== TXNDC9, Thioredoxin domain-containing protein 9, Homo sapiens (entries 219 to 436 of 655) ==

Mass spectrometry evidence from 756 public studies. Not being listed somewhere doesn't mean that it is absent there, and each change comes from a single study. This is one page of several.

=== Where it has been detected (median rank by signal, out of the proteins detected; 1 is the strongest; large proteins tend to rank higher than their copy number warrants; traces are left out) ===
* A549-ACE2 cells (Homo sapiens with Severe acute respiratory syndrome-related coronavirus): no. 2400 of 5700 (1 study)
* bronchial epithelial cells: no. 2400 of 5500 (1 study)
* trophoblast stem cells: no. 2300 of 5200 (2 studies, 1700 to 2900)
* Patu-T cells: no. 1700 of 2800 (1 study)
* THP-1 macrophages (Homo sapiens with Vaccinia virus): no. 2700 of 7200 (1 study)
* HGEK-16 gingival keratinocytes (Homo sapiens with Aggregatibacter aphrophilus with Aggregatibacter actinomycetemcomitans): no. 1800 of 3300 (1 study)
* LUHMES cells: no. 2200 of 4700 (2 studies, 1900 to 2500)
* KG-1a cells: no. 2500 of 6000 (1 study)
* bronchial epithelial cells (Homo sapiens with Severe acute respiratory syndrome-related coronavirus): no. 2400 of 5400 (1 study)
* UM-UC-3 cells: no. 2300 of 5200 (1 study)
* Huh7 cells: no. 2800 of 7600 (7 studies, 1700 to 4300)
* cancer-associated fibroblasts: no. 2600 of 6700 (2 studies, 2600 to 2700)
* NT2-D1 cells: no. 2200 of 4800 (1 study)
* SKM-1 cells: no. 2500 of 6000 (1 study)
* KGN cells: no. 2100 of 4100 (3 studies, 1800 to 2700)
* LN-18 cells: no. 1600 of 2300 (1 study)
* aortic smooth muscle cells: no. 2400 of 5300 (1 study)
* cardiac fibroblasts: no. 2100 of 3900 (1 study)
* A549 cells: no. 2700 of 6700 (22 studies, middle half 2200 to 3500)
* pancreatic stellate cells: no. 2100 of 4200 (1 study)
* pancreatic cancer cell lines: no. 2000 of 3500 (1 study)
* HMC3 cells: no. 3000 of 8100 (2 studies, 2200 to 3700)
* lung tumor: no. 2700 of 6800 (2 studies, 1500 to 4000)
* PL-21 cells: no. 2500 of 5700 (1 study)
* head and neck squamous cell carcinoma tumor: no. 3200 of 9200 (1 study)
* THP-1 macrophages: no. 2500 of 5600 (4 studies, 2200 to 2800)
* luminal progenitor cells: no. 2600 of 5800 (1 study)
* U251 cells: no. 2500 of 5400 (3 studies, 2400 to 3400)
* dermal lymphatic endothelial cells: no. 2300 of 4600 (1 study)
* embryoid bodies: no. 2300 of 4700 (1 study)
* H4 neuroglioma cells: no. 2000 of 3500 (1 study)
* H460 cells: no. 2700 of 6500 (1 study)
* OCI-AML3 cells: no. 2400 of 5100 (2 studies, 2100 to 2700)
* WM239A cells: no. 2900 of 7200 (1 study)
* HK-2 cells (Homo sapiens with Severe acute respiratory syndrome coronavirus 2): no. 2200 of 4300 (1 study)
* HGEK-16 gingival keratinocytes (Homo sapiens with Aggregatibacter aphrophilus): no. 2000 of 3300 (1 study)
* MRC-5 cells: no. 2300 of 4700 (2 studies, 1800 to 2900)
* ABC-1 cells: no. 2000 of 3300 (1 study)
* MDA-MB-415 cells: no. 2200 of 4000 (1 study)
* colon: no. 2600 of 5800 (2 studies, 2200 to 3000)
* HFFF2 cells: no. 2800 of 6700 (1 study)
* platelets: no. 2000 of 3500 (2 studies, 1900 to 2200)
* iPSC-derived neural cells: no. 3100 of 8300 (1 study)
* Caco-2 cells: no. 2400 of 4900 (4 studies, 2000 to 3300)
* testis: no. 2600 of 5700 (1 study)
* LNCaP cells: no. 2700 of 6300 (4 studies, 2300 to 4500)
* fibroblasts: no. 2800 of 6800 (5 studies, 2200 to 3200)
* JHOC-5 cells: no. 2900 of 6900 (2 studies, 1600 to 4100)
* MV4-11 cells: no. 2800 of 6300 (4 studies, 2500 to 3400)
* Flp-In T-REx 293 cells: no. 3200 of 8300 (1 study)
* RKO cells: no. 3000 of 7200 (2 studies, 2700 to 3200)
* SK-BR-3 cells: no. 2600 of 5700 (2 studies, 1900 to 3300)
* Ewing sarcoma cells: no. 3000 of 7300 (1 study)
* Calu-3 cells (Homo sapiens with Severe acute respiratory syndrome coronavirus 2): no. 3000 of 7400 (3 studies, 1900 to 3200)
* prefrontal cortex: no. 3200 of 8500 (1 study)
* SK-N-BE(2) cells (Homo sapiens with Human alphaherpesvirus 3): no. 2600 of 5600 (1 study)
* Caco-2 cells (Homo sapiens with Severe acute respiratory syndrome coronavirus 2): no. 2400 of 4900 (3 studies, 1800 to 3400)
* SCC13 cells: no. 2300 of 4400 (1 study)
* Jurkat cells: no. 2800 of 6500 (15 studies, middle half 1800 to 3600)
* EGI-1 cells: no. 2700 of 5800 (1 study)
* cervical squamous cell carcinoma cells: no. 2800 of 6300 (1 study)
* urothelial tumoroids: no. 2200 of 3800 (1 study)
* MRC-5 cells (Homo sapiens with Simian adenovirus Y25 with Severe acute respiratory syndrome coronavirus 2): no. 2700 of 5900 (1 study)
* dermal microvascular endothelial cells: no. 2900 of 6700 (2 studies, 1700 to 4100)
* NCI-H2030 cells: no. 2600 of 5600 (2 studies, 2100 to 3200)
* iPSC-derived endothelial cells: no. 2900 of 6700 (1 study)
* VL-17A cells: no. 2800 of 6100 (1 study)
* MDA-MB-231-LM2 cells: no. 2700 of 5600 (1 study)
* DLD-1 cells: no. 2300 of 4200 (8 studies, middle half 2100 to 3200)
* SU.86.86 cells: no. 3200 of 7900 (1 study)
* cholangiocytes: no. 3100 of 7500 (1 study)
* WPMY-1 cells: no. 2000 of 3100 (1 study)
* dermal fibroblasts: no. 2700 of 5800 (7 studies, 2500 to 4200)
* lentoid bodies: no. 3300 of 8700 (1 study)
* CCRF-CEM cells: no. 2200 of 3600 (1 study)
* RCC4 cells: no. 2900 of 6300 (1 study)
* HGEK-16 gingival keratinocytes: no. 2000 of 3100 (1 study)
* Huh7 cells (Homo sapiens with Severe acute respiratory syndrome coronavirus 2): no. 2800 of 5900 (2 studies, 2600 to 2900)
* pluripotent stem cell-derived neurons: no. 2300 of 4100 (1 study)
* iPSC-derived neuronal cells: no. 3200 of 7600 (1 study)
* KARPAS-45 cells: no. 2100 of 3400 (1 study)
* KYSE-270 cells: no. 3300 of 8300 (1 study)
* DAOY cells: no. 2800 of 5900 (2 studies, 2500 to 3200)
* BT-20 cells: no. 2800 of 6000 (2 studies, 2000 to 3700)
* LN-229 cells: no. 2000 of 2900 (1 study)
* GP2d cells: no. 3000 of 6700 (1 study)
* NBL-S cells: no. 2300 of 3900 (1 study)
* tumor pericytes: no. 2700 of 5600 (1 study)
* OV81.2 cells: no. 3100 of 7200 (1 study)
* NALM-6 cells: no. 3300 of 8100 (1 study)
* CD4+CCR6+ T cells: no. 2600 of 5000 (1 study)
* ML-2 cells: no. 2800 of 5800 (1 study)
* MOLM-13 cells: no. 3200 of 7600 (2 studies, 2900 to 3500)
* A549 cells (Homo sapiens with Influenza A virus): no. 3100 of 7100 (4 studies, 2400 to 3600)
* fibroblasts (Homo sapiens with Murine respirovirus): no. 3200 of 7300 (1 study)
* temporal cortex: no. 2700 of 5300 (1 study)
* dentate gyrus: no. 2600 of 4900 (1 study)
* mature monocyte-derived dendritic cells: no. 2300 of 3800 (1 study)
* monocyte-derived macrophages: no. 2800 of 5700 (4 studies, 2500 to 4100)
* 22Rv1 cells: no. 3100 of 6700 (3 studies, 2200 to 4000)
* leukemic stem/progenitor cells: no. 3300 of 7800 (1 study)
* EOL-1 cells: no. 2900 of 5900 (1 study)
* PEER cells: no. 2200 of 3400 (1 study)
* A549 cells (Homo sapiens with Simian adenovirus Y25 with Severe acute respiratory syndrome coronavirus 2): no. 3000 of 6400 (1 study)
* bone marrow stromal stem cells: no. 2300 of 3700 (1 study)
* RS4;11 cells: no. 2900 of 5800 (1 study)
* microglia: no. 3200 of 7200 (1 study)
* myoblasts: no. 2200 of 3400 (1 study)
* colorectal tumor: no. 3800 of 10000 (1 study)
* pericytes (Homo sapiens with Human immunodeficiency virus 1 with Severe acute respiratory syndrome coronavirus 2): no. 3100 of 6500 (1 study)
* pericytes (Homo sapiens with Severe acute respiratory syndrome coronavirus 2): no. 3100 of 6500 (1 study)
* RPMI-8226 cells: no. 3000 of 6200 (2 studies, 2500 to 3500)
* GSC456 glioblastoma stem cells: no. 3200 of 7000 (1 study)
* THP-1 cells (Homo sapiens with Semliki Forest virus): no. 2700 of 4900 (1 study)
* BT-474 cells: no. 2900 of 5800 (4 studies, 2300 to 3700)
* LS174T cells: no. 3000 of 6000 (1 study)
* Calu-3 cells: no. 3300 of 7400 (2 studies, 3300 to 3400)
* WaGa cells (Homo sapiens with Merkel cell polyomavirus): no. 2500 of 4200 (1 study)
* ALL-SIL cells: no. 2200 of 3300 (1 study)
* HLE-B3 cells: no. 2600 of 4600 (1 study)
* MOLT-16 cells: no. 2200 of 3400 (1 study)
* LPS141 cells: no. 3200 of 6600 (1 study)
* NB1 cells: no. 3600 of 8300 (2 studies, 3200 to 3900)
* LX-2 cells: no. 3300 of 7300 (2 studies, 2400 to 4300)
* Capan-2 cells: no. 2700 of 4900 (1 study)
* cerebral organoids: no. 3300 of 7200 (4 studies, 2700 to 4000)
* bone marrow mesenchymal stromal cells: no. 3000 of 5800 (1 study)
* bone marrow mesenchymal stem cells: no. 2900 of 5500 (2 studies, 2700 to 3100)
* SK-MEL-2 cells: no. 3200 of 6600 (1 study)
* dental pulp stem cells: no. 2600 of 4400 (1 study)
* HPB-ALL cells: no. 2300 of 3200 (1 study)
* placenta barrier model: no. 3300 of 7000 (1 study)
* cortical organoids: no. 2800 of 4900 (3 studies, 2800 to 3100)
* myoblasts (Homo sapiens with Zika virus): no. 2300 of 3300 (1 study)
* thoracic aorta: no. 3300 of 6800 (1 study)
* T cells: no. 2700 of 4800 (2 studies, 2500 to 3000)
* HK-2 cells: no. 2700 of 4600 (2 studies, 2200 to 3200)
* LOUCY cells: no. 2400 of 3600 (1 study)
* HSB-2 cells: no. 2300 of 3300 (1 study)
* vertebra bone marrow: no. 3000 of 5400 (1 study)
* iPSC-derived cardiomyocyte differentiation culture: no. 2700 of 4400 (1 study)
* mature monocyte-derived dendritic cells (Homo sapiens with human herpesvirus 1): no. 2500 of 3800 (1 study)
* heart: no. 2700 of 4400 (1 study)
* A549 cells (Homo sapiens with Human adenovirus C serotype 5): no. 3000 of 5600 (1 study)
* A549-hACE2 cells (Homo sapiens with Severe acute respiratory syndrome coronavirus 2): no. 3300 of 6700 (1 study)
* HEK293 Flp-In cells: no. 3700 of 8400 (1 study)
* umbilical vein endothelial cells: no. 3100 of 5900 (3 studies, 2100 to 3900)
* SKOV3-IP1 cells: no. 3300 of 6300 (1 study)
* neural stem cells: no. 3800 of 8400 (2 studies, 2500 to 5100)
* H4 cells: no. 3000 of 5100 (1 study)
* A549-hACE2 cells: no. 3400 of 6700 (1 study)
* SNU-C5 cells (Homo sapiens with Escherichia coli): no. 4000 of 9100 (1 study)
* Hs 578T cells: no. 3200 of 5800 (1 study)
* colon goblet cells: no. 3400 of 6800 (1 study)
* mobilized peripheral blood CD34+ cells: no. 3800 of 8300 (1 study)
* hippocampus: no. 2700 of 4100 (1 study)
* MOLT-4 cells: no. 3100 of 5600 (2 studies, 2800 to 3400)
* NIH:OVCAR-3 cells: no. 2900 of 4900 (1 study)
* naive pluripotent stem cells: no. 2700 of 4300 (1 study)
* NCI-H292 cells: no. 3200 of 6000 (1 study)
* iPSC-derived retinal pigment epithelium: no. 3700 of 7600 (1 study)
* NCI-H1568 cells: no. 3600 of 7200 (1 study)
* SNU-C5 cells: no. 3800 of 8000 (1 study)
* SK-N-SH cells (Homo sapiens with Severe acute respiratory syndrome coronavirus 2): no. 2900 of 4600 (1 study)
* colorectal cancer organoids: no. 3400 of 6300 (2 studies, 3000 to 3700)
* synovial fibroblasts: no. 3300 of 6000 (1 study)
* HFFF2 cells (Homo sapiens with Human betaherpesvirus 5): no. 3500 of 6800 (1 study)
* iPSC-derived cardiomyocytes: no. 3400 of 6400 (4 studies, 1100 to 3700)
* Huh7 cells (Homo sapiens with SARS coronavirus): no. 3400 of 6500 (1 study)
* myotubes: no. 3000 of 4800 (1 study)
* colon organoids: no. 3700 of 7500 (1 study)
* sperm: no. 3000 of 5000 (4 studies, 2600 to 4300)
* KM12 cells: no. 2800 of 4300 (1 study)
* RD cells: no. 3800 of 7700 (2 studies, 3500 to 4100)
* giant cell tumor of bone cells: no. 3600 of 7000 (1 study)
* monocyte-derived mature dendritic cells (Homo sapiens with Human alphaherpesvirus 2): no. 2700 of 3800 (1 study)
* osteosarcoma cells: no. 3600 of 7100 (1 study)
* LS180 cells: no. 4500 of 11000 (1 study)
* gastric cancer cell lines: no. 3700 of 7500 (1 study)
* monocyte-derived mature dendritic cells: no. 2700 of 3900 (1 study)
* ME-1 cells: no. 3300 of 5800 (1 study)
* MUTZ-3 cells: no. 2800 of 4200 (1 study)
* bladder cancer cell lines: no. 3000 of 4900 (1 study)
* MEG-01 cells: no. 3700 of 7300 (2 studies, 2700 to 4700)
* peripheral blood mononuclear cells: no. 3400 of 6100 (4 studies, 3000 to 3800)
* endothelial cells: no. 2900 of 4300 (1 study)
* AC16 cells (Homo sapiens with Severe acute respiratory syndrome coronavirus 2): no. 2900 of 4400 (1 study)
* lung: no. 3700 of 7300 (4 studies, 3000 to 4400)
* Ewing sarcoma xenograft tumors (Homo sapiens with Mus musculus): no. 3300 of 5600 (1 study)
* pericytes: no. 3500 of 6500 (1 study)
* retinal pigment epithelium: no. 3700 of 7100 (1 study)
* fibroblasts (Homo sapiens with human cytomegalovirus): no. 3600 of 6600 (1 study)
* MCF10A cells: no. 3700 of 7300 (4 studies, 2200 to 4500)
* cardiac organoids: no. 3600 of 6600 (1 study)
* naive T cells: no. 3200 of 5400 (1 study)
* HT-29 cells: no. 3800 of 7500 (5 studies, 1900 to 4400)
* KMS-34 cells: no. 3000 of 4700 (1 study)
* HEK293A cells: no. 2900 of 4400 (1 study)
* SW1463 cells: no. 4100 of 8600 (1 study)
* HFF-1 cells (Homo sapiens with Human betaherpesvirus 5): no. 3200 of 5100 (1 study)
* proximal tubular epithelial cells: no. 3600 of 6400 (1 study)
* right atrium: no. 3300 of 5200 (2 studies, 3200 to 3300)
* SK-N-BE(2) cells: no. 3600 of 6600 (2 studies, 2800 to 4500)
* metastatic pancreatic ductal adenocarcinoma tumor: no. 3800 of 7000 (1 study)
* hepatic stellate cells: no. 3600 of 6400 (1 study)
* ovarian tumor: no. 3900 of 7300 (3 studies, 2600 to 4600)
* osteoblasts: no. 3800 of 7100 (1 study)
* iPSC-derived cardiac cells: no. 3800 of 6800 (1 study)
* iPSC-derived dopaminergic neurons: no. 4300 of 8800 (1 study)
* PNT1A cells: no. 3400 of 5300 (1 study)
* CD34+ hematopoietic stem/progenitor cells: no. 3900 of 7000 (1 study)
* KM12C cells: no. 3800 of 6800 (1 study)
* OVSAHO cells: no. 3300 of 5000 (1 study)
* mesangial cells: no. 3800 of 6800 (1 study)
* BT40 cells: no. 3200 of 4600 (1 study)
* differentiated neural progenitor cells: no. 3600 of 5900 (1 study)
* CaOV3 cells: no. 3300 of 5000 (1 study)
* iPSC-derived astrocytes: no. 3900 of 6900 (2 studies, 3600 to 4200)